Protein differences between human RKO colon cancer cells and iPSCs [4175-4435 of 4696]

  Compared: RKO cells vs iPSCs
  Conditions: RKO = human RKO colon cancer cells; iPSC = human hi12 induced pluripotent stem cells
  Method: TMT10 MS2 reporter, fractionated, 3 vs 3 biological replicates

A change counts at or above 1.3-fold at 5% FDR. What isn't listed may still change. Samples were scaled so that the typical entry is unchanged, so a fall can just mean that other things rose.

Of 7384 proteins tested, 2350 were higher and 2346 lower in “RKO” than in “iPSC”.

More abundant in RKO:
Apoptosis-inducing factor 1, mitochondrial (AIFM1) [O95831]: 1.4-fold, 3/3 agree; Coatomer subunit beta (COPB1) [P53618]: 1.4-fold, 3/3 agree; Septin-11 (SEPTIN11) [Q9NVA2]: 1.4-fold, 3/3 agree; TLE family member 5 (TLE5) [Q08117]: 1.4-fold, 3/3 agree; Nuclear pore membrane glycoprotein 210 (NUP210) [Q8TEM1]: 1.4-fold, 3/3 agree; Protein PRRC2B (PRRC2B) [Q5JSZ5]: 1.4-fold, 3/3 agree; Mitochondrial intermediate peptidase (MIPEP) [Q99797]: 1.4-fold, 3/3 agree; Serine hydroxymethyltransferase, mitochondrial (SHMT2) [P34897]: 1.4-fold, 3/3 agree; Nuclear speckle splicing regulatory protein 1 (NSRP1) [Q9H0G5]: 1.4-fold, 3/3 agree; Guanylate-binding protein 2 (GBP2) [P32456]: 1.4-fold, 3/3 agree; Pterin-4-alpha-carbinolamine dehydratase 2 (PCBD2) [Q9H0N5]: 1.4-fold, 3/3 agree; HAUS augmin-like complex subunit 5 (HAUS5) [O94927]: 1.4-fold, 3/3 agree; Eukaryotic translation initiation factor 4E (EIF4E) [P06730]: 1.4-fold, 3/3 agree; Annexin A2 (ANXA2/ANXA2P2) [P07355]: 1.4-fold, 3/3 agree; F-BAR and double SH3 domains protein 1 (FCHSD1) [Q86WN1]: 1.4-fold, 3/3 agree; WW domain-binding protein 11 (WBP11) [Q9Y2W2]: 1.4-fold, 3/3 agree; CMP-N-acetylneuraminate-beta-galactosamide-alpha-2,3-sialyltransferase 1 (ST3GAL1) [Q11201]: 1.4-fold, 3/3 agree; Protein HGH1 homolog (HGH1) [Q9BTY7]: 1.4-fold, 3/3 agree; Ras GTPase-activating protein 3 (RASA3) [Q14644]: 1.4-fold, 3/3 agree; Lariat debranching enzyme (DBR1) [Q9UK59]: 1.4-fold, 3/3 agree; ADP-ribosylation factor-like protein 13B (ARL13B) [Q3SXY8]: 1.4-fold, 3/3 agree; Heme A synthase COX15 (COX15) [Q7KZN9]: 1.4-fold, 3/3 agree; Cyclin-L2 (CCNL2) [Q96S94]: 1.4-fold, 3/3 agree; Dynactin subunit 2 (DCTN2) [Q13561]: 1.4-fold, 3/3 agree.
Probable ATP-dependent RNA helicase DDX23 (DDX23) [Q9BUQ8]: 1.4-fold, 3/3 agree; DENN domain-containing protein 11 (DENND11) [A4D1U4]: 1.4-fold, 3/3 agree; Hepatocyte growth factor-regulated tyrosine kinase substrate (HGS) [O14964]: 1.4-fold, 3/3 agree; Eukaryotic translation initiation factor 5 (EIF5) [P55010]: 1.4-fold, 3/3 agree; ATPase inhibitor, mitochondrial (ATP5IF1) [Q9UII2]: 1.4-fold, 3/3 agree; 7-methylguanosine phosphate-specific 5'-nucleotidase (NT5C3B) [Q969T7]: 1.4-fold, 3/3 agree; Centrosome-associated protein 350 (CEP350) [Q5VT06]: 1.4-fold, 3/3 agree; U5 small nuclear ribonucleoprotein 200 kDa helicase (SNRNP200) [O75643]: 1.4-fold, 3/3 agree; Protein CUSTOS (CUSTOS) [Q96C57]: 1.4-fold, 3/3 agree; SH3 domain-containing kinase-binding protein 1 (SH3KBP1) [Q96B97]: 1.4-fold, 3/3 agree; Tetratricopeptide repeat protein 4 (TTC4) [O95801]: 1.4-fold, 3/3 agree; Phosphatidylinositol-3,5-bisphosphate 3-phosphatase MTMR6 (MTMR6) [Q9Y217]: 1.4-fold, 3/3 agree; E2F-associated phosphoprotein (EAPP) [Q56P03]: 1.4-fold, 3/3 agree; BRISC and BRCA1-A complex member 1 (BABAM1) [Q9NWV8]: 1.4-fold, 3/3 agree; Cullin-1 (CUL1) [Q13616]: 1.4-fold, 3/3 agree; RNA 3'-terminal phosphate cyclase-like protein (RCL1) [Q9Y2P8]: 1.4-fold, 3/3 agree; Leucine-rich repeat-containing protein 59 (LRRC59) [Q96AG4]: 1.4-fold, 3/3 agree; U3 small nucleolar RNA-interacting protein 2 (RRP9) [O43818]: 1.4-fold, 3/3 agree; Syntaxin-16 (STX16) [O14662]: 1.4-fold, 3/3 agree; Isocitrate dehydrogenase [NAD] subunit gamma, mitochondrial (IDH3G) [P51553]: 1.4-fold, 3/3 agree; Vesicle transport protein USE1 (USE1) [Q9NZ43]: 1.4-fold, 3/3 agree; Methylthioribulose-1-phosphate dehydratase (APIP) [Q96GX9]: 1.4-fold, 3/3 agree; Non-structural maintenance of chromosomes element 3 homolog (NSMCE3) [Q96MG7]: 1.4-fold, 3/3 agree; Spermidine synthase (SRM) [P19623]: 1.4-fold, 3/3 agree.
Formin-binding protein 4 (FNBP4) [Q8N3X1]: 1.4-fold, 3/3 agree; Palmitoyl-protein thioesterase ABHD10, mitochondrial (ABHD10) [Q9NUJ1]: 1.4-fold, 3/3 agree; V-type proton ATPase subunit F (ATP6V1F) [Q16864]: 1.4-fold, 3/3 agree; Calcium uniporter regulatory subunit MCUb, mitochondrial (MCUB) [Q9NWR8]: 1.4-fold, 3/3 agree; DET1- and DDB1-associated protein 1 (DDA1) [Q9BW61]: 1.4-fold, 3/3 agree; Casein kinase II subunit alpha (CSNK2A1/CSNK2A3) [P68400]: 1.4-fold, 3/3 agree; Cytochrome b-245 light chain (CYBA) [P13498]: 1.4-fold, 3/3 agree; Lysosomal acid glucosylceramidase (GBA1) [P04062]: 1.4-fold, 3/3 agree; Protein argonaute-2 (AGO2) [Q9UKV8]: 1.4-fold, 3/3 agree; 5'-AMP-activated protein kinase subunit beta-1 (PRKAB1) [Q9Y478]: 1.4-fold, 3/3 agree; 7SK snRNA methylphosphate capping enzyme (MEPCE) [Q7L2J0]: 1.4-fold, 3/3 agree; Succinate--CoA ligase [ADP/GDP-forming] subunit alpha, mitochondrial (SUCLG1) [P53597]: 1.4-fold, 3/3 agree; Low-density lipoprotein receptor-related protein 10 (LRP10) [Q7Z4F1]: 1.4-fold, 3/3 agree; Syntaxin-3 (STX3) [Q13277]: 1.4-fold, 3/3 agree; TAF5-like RNA polymerase II p300/CBP-associated factor-associated factor 65 kDa subunit 5L (TAF5L) [O75529]: 1.4-fold, 3/3 agree; Mitochondrial import inner membrane translocase subunit Tim23 (TIMM23/TIMM23B) [O14925]: 1.4-fold, 3/3 agree; Cyclin-dependent kinase 12 (CDK12) [Q9NYV4]: 1.4-fold, 3/3 agree; Diphosphoinositol polyphosphate phosphohydrolase 1 (NUDT3) [O95989]: 1.4-fold, 3/3 agree; Glutamate-rich WD repeat-containing protein 1 (GRWD1) [Q9BQ67]: 1.4-fold, 3/3 agree; Pyridoxal phosphate homeostasis protein (PLPBP) [O94903]: 1.4-fold, 3/3 agree; Twinfilin-2 (TWF2) [Q6IBS0]: 1.4-fold, 3/3 agree; Polycomb protein SUZ12 (SUZ12) [Q15022]: 1.4-fold, 3/3 agree; Uncharacterized protein CXorf38 (CXorf38) [Q8TB03]: 1.4-fold, 3/3 agree; SPRY domain-containing protein 7 (SPRYD7) [Q5W111]: 1.4-fold, 3/3 agree.
Signal recognition particle subunit SRP54 (SRP54) [P61011]: 1.4-fold, 3/3 agree; Cdc42 effector protein 5 (CDC42EP5) [Q6NZY7]: 1.4-fold, 3/3 agree; Ubiquitin-conjugating enzyme E2 G2 (UBE2G2) [P60604]: 1.4-fold, 3/3 agree; Pumilio homolog 2 (PUM2) [Q8TB72]: 1.4-fold, 3/3 agree; Tumor necrosis factor receptor superfamily member 10B (TNFRSF10B) [O14763]: 1.4-fold, 3/3 agree; Mucosa-associated lymphoid tissue lymphoma translocation protein 1 (MALT1) [Q9UDY8]: 1.4-fold, 3/3 agree; TBC1 domain family member 20 (TBC1D20) [Q96BZ9]: 1.4-fold, 3/3 agree; Equilibrative nucleoside transporter 1 (SLC29A1) [Q99808]: 1.4-fold, 3/3 agree; E3 ubiquitin-protein transferase RMND5A (RMND5A) [Q9H871]: 1.4-fold, 3/3 agree; BUB3-interacting and GLEBS motif-containing protein ZNF207 (ZNF207) [O43670]: 1.4-fold, 3/3 agree; RNA-binding protein Musashi homolog 2 (MSI2) [Q96DH6]: 1.4-fold, 3/3 agree; Actin-related protein 2/3 complex subunit 1A (A0A1W2PNV4): 1.4-fold, 3/3 agree; Small ribosomal subunit protein uS11m (MRPS11) [P82912]: 1.4-fold, 3/3 agree; Fumarylacetoacetase (FAH) [P16930]: 1.4-fold, 3/3 agree; Receptor-type tyrosine-protein phosphatase F (PTPRF) [P10586]: 1.4-fold, 3/3 agree; Nuclear protein localization protein 4 homolog (NPLOC4) [Q8TAT6]: 1.4-fold, 3/3 agree; HIRA-interacting protein 3 (HIRIP3) [Q9BW71]: 1.4-fold, 3/3 agree; SRA stem-loop-interacting RNA-binding protein, mitochondrial (SLIRP) [Q9GZT3]: 1.4-fold, 3/3 agree; Calcium/calmodulin-dependent protein kinase type II subunit gamma (CAMK2G) [Q13555]: 1.4-fold, 3/3 agree; Nuclear receptor subfamily 2 group C member 2 (NR2C2) [P49116]: 1.4-fold, 3/3 agree; TATA-binding protein-associated factor 172 (BTAF1) [O14981]: 1.4-fold, 3/3 agree; Bromodomain-containing protein 8 (BRD8) [Q9H0E9]: 1.4-fold, 3/3 agree; Sterile alpha motif domain-containing protein 12 (SAMD12) [Q8N8I0]: 1.4-fold, 3/3 agree; AN1-type zinc finger protein 1 (ZFAND1) [Q8TCF1]: 1.4-fold, 3/3 agree.
Protein unc-45 homolog A (UNC45A) [Q9H3U1]: 1.4-fold, 3/3 agree; RAD50-interacting protein 1 (RINT1) [Q6NUQ1]: 1.4-fold, 3/3 agree; Acyl-protein thioesterase 1 (LYPLA1) [O75608]: 1.4-fold, 3/3 agree; Origin recognition complex subunit 5 (ORC5) [O43913]: 1.4-fold, 3/3 agree; E3 ubiquitin-protein ligase RNF113A (RNF113A) [O15541]: 1.4-fold, 3/3 agree; Succinate dehydrogenase [ubiquinone] flavoprotein subunit, mitochondrial (SDHA) [P31040]: 1.4-fold, 3/3 agree; tRNA-splicing endonuclease subunit Sen2 (TSEN2) [Q8NCE0]: 1.4-fold, 3/3 agree; Biogenesis of lysosome-related organelles complex 1 subunit 2 (BLOC1S2) [Q6QNY1]: 1.4-fold, 3/3 agree; Ubiquitin-conjugating enzyme E2 E3 (UBE2E3/UBE2E2) [Q969T4]: 1.4-fold, 3/3 agree; Zinc finger protein 12 (ZNF12) [P17014]: 1.3-fold, 3/3 agree; Phosphatidylserine synthase 2 (PTDSS2) [Q9BVG9]: 1.3-fold, 3/3 agree; Putative GTP-binding protein 6 (GTPBP6) [O43824]: 1.3-fold, 3/3 agree; Carbonyl reductase [NADPH] 1 (CBR1) [P16152]: 1.3-fold, 3/3 agree; Zinc finger protein 808 (ZNF808) [Q8N4W9]: 1.3-fold, 3/3 agree; Tetratricopeptide repeat protein 27 (TTC27) [Q6P3X3]: 1.3-fold, 3/3 agree; Lysosomal cobalamin transport escort protein LMBD1 (LMBRD1) [Q9NUN5]: 1.3-fold, 3/3 agree; Small nuclear ribonucleoprotein Sm D2 (SNRPD2) [P62316]: 1.3-fold, 3/3 agree; Mitochondrial protein C2orf69 (C2orf69) [Q8N8R5]: 1.3-fold, 3/3 agree; NADH dehydrogenase [ubiquinone] 1 alpha subcomplex assembly factor 4 (NDUFAF4) [Q9P032]: 1.3-fold, 3/3 agree; OTU domain-containing protein 7B (OTUD7B) [Q6GQQ9]: 1.3-fold, 3/3 agree; Iron-sulfur cluster assembly enzyme ISCU (ISCU) [Q9H1K1]: 1.3-fold, 3/3 agree; Protein angel homolog 2 (ANGEL2) [Q5VTE6]: 1.3-fold, 3/3 agree; Neurogenic locus notch homolog protein 2 (NOTCH2) [Q04721]: 1.3-fold, 3/3 agree; Inosine triphosphate pyrophosphatase (ITPA) [Q9BY32]: 1.3-fold, 3/3 agree.
Translationally-controlled tumor protein (TPT1) [P13693]: 1.3-fold, 3/3 agree; Glycerol-3-phosphate dehydrogenase, mitochondrial (GPD2) [P43304]: 1.3-fold, 3/3 agree; Retinoic acid receptor RXR-alpha (RXRA/RXRG) [P19793]: 1.3-fold, 3/3 agree; Ras-related protein Rab-22A (RAB22A) [Q9UL26]: 1.3-fold, 3/3 agree; Wings apart-like protein homolog (WAPL) [Q7Z5K2]: 1.3-fold, 3/3 agree; DNA-directed RNA polymerase I subunit RPA43 (POLR1F) [Q3B726]: 1.3-fold, 3/3 agree; Pyrroline-5-carboxylate reductase 3 (PYCR3) [Q53H96]: 1.3-fold, 3/3 agree; T-complex protein 11-like protein 1 (TCP11L1) [Q9NUJ3]: 1.3-fold, 3/3 agree; Synaptobrevin homolog YKT6 (YKT6) [O15498]: 1.3-fold, 3/3 agree; Katanin p80 WD40 repeat-containing subunit B1 (KATNB1) [Q9BVA0]: 1.3-fold, 3/3 agree; Ribonuclease P protein subunit p40 (RPP40) [O75818]: 1.3-fold, 3/3 agree.

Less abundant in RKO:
Splicing factor ESS-2 homolog (ESS2) [Q96DF8]: 1.4-fold, 3/3 agree; RNA-binding protein 42 (RBM42) [Q9BTD8]: 1.4-fold, 3/3 agree; Germinal-center associated nuclear protein (MCM3AP) [O60318]: 1.4-fold, 3/3 agree; Ectonucleoside triphosphate diphosphohydrolase 6 (ENTPD6) [O75354]: 1.4-fold, 3/3 agree; RNA-splicing ligase RtcB homolog (RTCB) [Q9Y3I0]: 1.4-fold, 3/3 agree; 26S proteasome non-ATPase regulatory subunit 4 (PSMD4) [P55036]: 1.4-fold, 3/3 agree; OCIA domain-containing protein 1 (OCIAD1) [Q9NX40]: 1.4-fold, 3/3 agree; Protein FAM98A (FAM98A) [Q8NCA5]: 1.4-fold, 3/3 agree; Cyclin-dependent kinase 2-associated protein 1 (CDK2AP1/CDK2AP2) [O14519]: 1.4-fold, 3/3 agree; Lysosomal Pro-X carboxypeptidase (PRCP) [P42785]: 1.4-fold, 3/3 agree; Histone-lysine N-methyltransferase SETD1B (SETD1B) [Q9UPS6]: 1.4-fold, 3/3 agree; SWI/SNF-related matrix-associated actin-dependent regulator of chromatin subfamily D member 1 (SMARCD1) [Q96GM5]: 1.4-fold, 3/3 agree; Splicing factor Cactin (CACTIN) [Q8WUQ7]: 1.4-fold, 3/3 agree; Synaptojanin-2 (SYNJ2) [O15056]: 1.4-fold, 3/3 agree; Cytoskeleton-associated protein 2-like (CKAP2L) [Q8IYA6]: 1.4-fold, 3/3 agree; RUS family member 1 (RUSF1) [Q96GQ5]: 1.4-fold, 3/3 agree; BRO1 domain-containing protein BROX (BROX) [Q5VW32]: 1.4-fold, 3/3 agree; Protein Jade-3 (JADE3) [Q92613]: 1.4-fold, 3/3 agree; NF-kappa-B inhibitor-interacting Ras-like protein 2 (NKIRAS2) [Q9NYR9]: 1.4-fold, 3/3 agree; Bridging integrator 3 (BIN3) [Q9NQY0]: 1.4-fold, 3/3 agree; Chromosome alignment-maintaining phosphoprotein 1 (CHAMP1) [Q96JM3]: 1.4-fold, 3/3 agree.
Coiled-coil domain-containing protein 92 (CCDC92) [Q53HC0]: 1.4-fold, 3/3 agree; Protein FAM193A (FAM193A) [P78312]: 1.4-fold, 3/3 agree; Nuclear pore complex protein Nup98-Nup96 (NUP98) [P52948]: 1.4-fold, 3/3 agree; E3 ubiquitin-protein ligase UHRF2 (UHRF2) [Q96PU4]: 1.4-fold, 3/3 agree; ER membrane protein complex subunit 6 (EMC6) [Q9BV81]: 1.4-fold, 3/3 agree; Centrosomal protein of 72 kDa (CEP72) [Q9P209]: 1.4-fold, 3/3 agree; Mitochondrial import receptor subunit TOM20 homolog (TOMM20) [Q15388]: 1.4-fold, 3/3 agree; Glutathione peroxidase 2 (GPX2) [P18283]: 1.4-fold, 3/3 agree; Glycerol-3-phosphate acyltransferase 3 (GPAT3) [Q53EU6]: 1.4-fold, 3/3 agree; Telomerase-binding protein EST1A (SMG6) [Q86US8]: 1.4-fold, 3/3 agree; Brefeldin A-inhibited guanine nucleotide-exchange protein 2 (ARFGEF2) [Q9Y6D5]: 1.4-fold, 3/3 agree; WD repeat-containing protein 70 (WDR70) [Q9NW82]: 1.4-fold, 3/3 agree; Tyrosyl-DNA phosphodiesterase 2 (TDP2) [O95551]: 1.4-fold, 3/3 agree; N(6)-adenosine-methyltransferase catalytic subunit METTL3 (METTL3) [Q86U44]: 1.4-fold, 3/3 agree; Protein AF-10 (MLLT10) [P55197]: 1.4-fold, 3/3 agree; Ras-related protein Ral-A (RALA) [P11233]: 1.4-fold, 3/3 agree; RNA-binding protein 7 (RBM7) [Q9Y580]: 1.4-fold, 3/3 agree; Actin, cytoplasmic 1 (ACTB) [P60709]: 1.4-fold, 3/3 agree; Cell division cycle protein 16 homolog (CDC16) [Q13042]: 1.4-fold, 3/3 agree; Endoribonuclease YbeY (YBEY) [P58557]: 1.4-fold, 3/3 agree; Adenylosuccinate lyase (ADSL) [P30566]: 1.4-fold, 3/3 agree.
Probable ATP-dependent RNA helicase DDX41 (DDX41) [Q9UJV9]: 1.4-fold, 3/3 agree; ATP-binding cassette sub-family E member 1 (ABCE1) [P61221]: 1.4-fold, 3/3 agree; Ras-related protein Rab-33B (RAB33B) [Q9H082]: 1.4-fold, 3/3 agree; Transaldolase (TALDO1) [P37837]: 1.4-fold, 3/3 agree; Bromo adjacent homology domain-containing 1 protein (BAHD1) [Q8TBE0]: 1.4-fold, 3/3 agree; Tubulin beta-4B chain (TUBB4B) [P68371]: 1.4-fold, 3/3 agree; DnaJ homolog subfamily C member 25 (DNAJC25) [Q9H1X3]: 1.4-fold, 3/3 agree; Multiple myeloma tumor-associated protein 2 (MMTAG2) [Q9BU76]: 1.4-fold, 3/3 agree; Polycomb group RING finger protein 6 (PCGF6) [Q9BYE7]: 1.4-fold, 3/3 agree; Proteasome assembly chaperone 4 (PSMG4) [Q5JS54]: 1.4-fold, 3/3 agree; Large ribosomal subunit protein uL29m (MRPL47) [Q9HD33]: 1.4-fold, 3/3 agree; Reticulophagy regulator 3 (RETREG3) [Q86VR2]: 1.4-fold, 3/3 agree; Putative ATP-dependent DNA helicase DDX12 (DDX12P) [Q92771]: 1.4-fold, 3/3 agree; Acetyl-coenzyme A synthetase, cytoplasmic (ACSS2) [Q9NR19]: 1.4-fold, 3/3 agree; Ribosomal protein eS27-like (RPS27L) [Q71UM5]: 1.4-fold, 3/3 agree; Baculoviral IAP repeat-containing protein 5 (BIRC5) [O15392]: 1.4-fold, 3/3 agree; Ribosome biogenesis protein WDR12 (WDR12) [Q9GZL7]: 1.4-fold, 3/3 agree; Heat shock cognate 71 kDa protein (HSPA8) [P11142]: 1.4-fold, 3/3 agree; E3 ubiquitin-protein ligase RNF167 (RNF167) [Q9H6Y7]: 1.4-fold, 3/3 agree; Dual specificity mitogen-activated protein kinase kinase 7 (MAP2K7) [O14733]: 1.4-fold, 3/3 agree; RNA-binding protein EWS (EWSR1) [Q01844]: 1.4-fold, 3/3 agree.
Neurobeachin-like protein 2 (NBEAL2) [Q6ZNJ1]: 1.4-fold, 3/3 agree; Aminoacylase-1 (ACY1) [Q03154]: 1.4-fold, 3/3 agree; NHS-like protein 3 (NHSL3) [Q9P206]: 1.4-fold, 3/3 agree; Latent-transforming growth factor beta-binding protein 1 (LTBP1) [Q14766]: 1.4-fold, 3/3 agree; Splicing factor, suppressor of white-apricot homolog (SFSWAP) [Q12872]: 1.4-fold, 3/3 agree; Protein YIPF5 (YIPF5) [Q969M3]: 1.4-fold, 3/3 agree; Serine/threonine-protein kinase Nek6 (NEK6) [Q9HC98]: 1.4-fold, 3/3 agree; Protein-lysine N-trimethyltransferase SMYD5 (SMYD5) [Q6GMV2]: 1.4-fold, 3/3 agree; Guanine nucleotide-binding protein subunit alpha-12 (GNA12) [Q03113]: 1.4-fold, 3/3 agree; FAS-associated death domain protein (FADD) [Q13158]: 1.4-fold, 3/3 agree; RalBP1-associated Eps domain-containing protein 1 (REPS1) [Q96D71]: 1.4-fold, 3/3 agree; ADP-ribosylation factor GTPase-activating protein 2 (ARFGAP2) [Q8N6H7]: 1.4-fold, 3/3 agree; Dedicator of cytokinesis protein 1 (DOCK1) [Q14185]: 1.4-fold, 3/3 agree; Signal-induced proliferation-associated 1-like protein 1 (SIPA1L1) [O43166]: 1.4-fold, 3/3 agree; Phosphatidylinositol 3,4,5-trisphosphate 3-phosphatase and dual-specificity protein phosphatase PTEN (PTEN) [P60484]: 1.4-fold, 3/3 agree; E3 ubiquitin-protein ligase listerin (LTN1) [O94822]: 1.4-fold, 3/3 agree; Upstream stimulatory factor 2 (USF2) [Q15853]: 1.4-fold, 3/3 agree; Centrosomal protein of 57 kDa (CEP57) [Q86XR8]: 1.4-fold, 3/3 agree; Sphingosine-1-phosphate lyase 1 (SGPL1) [O95470]: 1.4-fold, 3/3 agree; Serine/threonine-protein kinase STK11 (STK11) [Q15831]: 1.4-fold, 3/3 agree; GPI-anchor transamidase component PIGT (PIGT) [Q969N2]: 1.4-fold, 3/3 agree.
KAT8 regulatory NSL complex subunit 2 (KANSL2) [Q9H9L4]: 1.4-fold, 3/3 agree; Tripartite motif-containing protein 29 (TRIM29) [Q14134]: 1.4-fold, 3/3 agree; Bromodomain and PHD finger-containing protein 3 (BRPF3) [Q9ULD4]: 1.4-fold, 3/3 agree; Neuroplastin (NPTN) [Q9Y639]: 1.4-fold, 3/3 agree; Signal recognition particle 9 kDa protein (SRP9) [P49458]: 1.4-fold, 3/3 agree; Mitochondrial potassium channel ATP-binding subunit (ABCB8) [Q9NUT2]: 1.4-fold, 3/3 agree; Mitofusin-2 (MFN2) [O95140]: 1.4-fold, 3/3 agree; Tumor protein p53-inducible protein 11 (TP53I11) [E9PNB3]: 1.4-fold, 3/3 agree; Phagosome assembly factor 1 (PHAF1) [Q9BSU1]: 1.4-fold, 3/3 agree; Methylmalonic aciduria type A protein, mitochondrial (MMAA) [Q8IVH4]: 1.4-fold, 3/3 agree; Protein arginine N-methyltransferase 3 (PRMT3) [O60678]: 1.4-fold, 3/3 agree; Small ribosomal subunit protein uS13 (RPS18) [P62269]: 1.4-fold, 3/3 agree; Alanine aminotransferase 2 (GPT2) [Q8TD30]: 1.4-fold, 3/3 agree; Serine/threonine-protein kinase RIO1 (RIOK1) [Q9BRS2]: 1.4-fold, 3/3 agree; 26S proteasome regulatory subunit 10B (PSMC6) [P62333]: 1.4-fold, 3/3 agree; Cleavage and polyadenylation specificity factor subunit 1 (CPSF1) [Q10570]: 1.4-fold, 3/3 agree; Programmed cell death protein 2 (PDCD2) [Q16342]: 1.4-fold, 3/3 agree; Vasculin (GPBP1) [Q86WP2]: 1.4-fold, 3/3 agree; Vigilin (HDLBP) [Q00341]: 1.4-fold, 3/3 agree; Serine/arginine-rich splicing factor 10 (SRSF10) [O75494]: 1.4-fold, 3/3 agree; Mitochondrial inner membrane m-AAA protease component paraplegin (SPG7) [Q9UQ90]: 1.4-fold, 3/3 agree.
Protein MCM10 homolog (MCM10) [Q7L590]: 1.4-fold, 3/3 agree; Arylsulfatase B (ARSB) [P15848]: 1.4-fold, 3/3 agree; T-complex protein 1 subunit eta (CCT7) [Q99832]: 1.4-fold, 3/3 agree; Coenzyme Q6, monooxygenase (COQ6) [G3V2L5]: 1.4-fold, 3/3 agree; Zinc finger protein 638 (ZNF638) [Q14966]: 1.4-fold, 3/3 agree; DnaJ homolog subfamily B member 2 (DNAJB2) [P25686]: 1.4-fold, 3/3 agree; Calmodulin-regulated spectrin-associated protein 3 (CAMSAP3) [Q9P1Y5]: 1.4-fold, 3/3 agree; Dystrobrevin beta (DTNB) [O60941]: 1.4-fold, 3/3 agree; VIP36-like protein (LMAN2L) [Q9H0V9]: 1.4-fold, 3/3 agree; General transcription factor II-I (GTF2I) [P78347]: 1.4-fold, 3/3 agree; GDP-fucose protein O-fucosyltransferase 2 (POFUT2) [Q9Y2G5]: 1.4-fold, 3/3 agree; Protein DOP1A (DOP1A) [Q5JWR5]: 1.4-fold, 3/3 agree; Nucleolar complex protein 4 homolog (NOC4L) [Q9BVI4]: 1.4-fold, 3/3 agree; Histone deacetylase complex subunit SAP130 (SAP130) [Q9H0E3]: 1.3-fold, 3/3 agree; 3-hydroxyisobutyrate dehydrogenase, mitochondrial (HIBADH) [P31937]: 1.3-fold, 3/3 agree; HCLS1-associated protein X-1 (HAX1) [O00165]: 1.3-fold, 3/3 agree; Programmed cell death protein 2-like (PDCD2L) [Q9BRP1]: 1.3-fold, 3/3 agree; Protein argonaute-1 (AGO1) [Q9UL18]: 1.3-fold, 3/3 agree; Actin-related protein 2/3 complex subunit 1A (ARPC1A) [Q92747]: 1.3-fold, 3/3 agree; Mitochondrial nucleoid-associated protein 1 (MTNAP1) [Q9BSJ5]: 1.3-fold, 3/3 agree; Guided entry of tail-anchored proteins factor CAMLG (CAMLG) [P49069]: 1.3-fold, 3/3 agree.
E3 ubiquitin-protein ligase RNF8 (RNF8) [O76064]: 1.3-fold, 3/3 agree; Cyclin-dependent kinase 11B (CDK11B) [P21127]: 1.3-fold, 3/3 agree; Tumor necrosis factor alpha-induced protein 8 (TNFAIP8) [O95379]: 1.3-fold, 3/3 agree; GATOR1 complex protein NPRL3 (NPRL3) [Q12980]: 1.3-fold, 3/3 agree.